# LRPAP1 (Alpha-2-macroglobulin receptor-associated protein), Sus scrofa

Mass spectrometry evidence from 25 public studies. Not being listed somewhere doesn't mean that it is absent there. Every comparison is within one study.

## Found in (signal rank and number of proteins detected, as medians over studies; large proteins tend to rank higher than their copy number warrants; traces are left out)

- endometrium  #200 of 5100 (1 study)
- anterior pituitary cells  #430 of 6400 (1 study)
- left ventricle  #440 of 5000 (1 study)
- granulosa cells  #500 of 3700 (2 studies, 130 to 860)
- kidney  #510 of 3300 (1 study)
- right ventricle  #660 of 5000 (1 study)
- breast  #470 of 2200 (1 study)
- left atrium  #740 of 5200 (1 study)
- right atrium  #900 of 5200 (1 study)
- heart left ventricle  #770 of 3500 (1 study)
- liver  #1100 of 5600 (1 study)
- airway leukocytes  #870 of 2400 (1 study)
- pancreatic ductal organoids  #1800 of 8300 (1 study)
- skeletal muscle  #1100 of 3000 (1 study)
- cecum  #1300 of 3500 (1 study)
- lung  #1400 of 4200 (2 studies, 1200 to 1700)
- lung  #1200 of 2800 (2 studies, 560 to 1800)
- caudate nucleus  #1600 of 5100 (1 study)
- pancreas  #1900 of 6500 (2 studies, 1500 to 2300)
- fermented sausage (Sus scrofa with Lactococcus lactis)  #1100 of 1900 (1 study)
- IPEC-J2 cells  #1100 of 2000 (1 study)
- peripheral blood mononuclear cells  #1400 of 2800 (1 study)
- IPEC-J2 cells (Sus scrofa with Salmonella enterica)  #1200 of 2100 (1 study)
- lung lower lobe  #1500 of 3200 (1 study)
- cerebral cortex  #1800 of 4600 (1 study)
- lung upper lobe  #1500 of 2900 (1 study)
- heart  #1300 of 2400 (1 study)
- distal colon  #1800 of 3200 (1 study)
- duodenum  #2000 of 3500 (1 study)
- longissimus dorsi muscle  #2400 of 5100 (1 study)
- jejunum  #2200 of 3500 (1 study)
- ileum  #2200 of 3300 (1 study)

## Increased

- 6 months vs 0 months old, small-body Lijiang pigs — longissimus dorsi muscle of small-body Lijiang pigs — 1.7× (n=3)
- Duchenne muscular dystrophy model (DMD exon 52 deletion) vs wild type — skeletal muscle (tibialis cranialis) of 3.5-month-old pigs — 1.7× (n=3)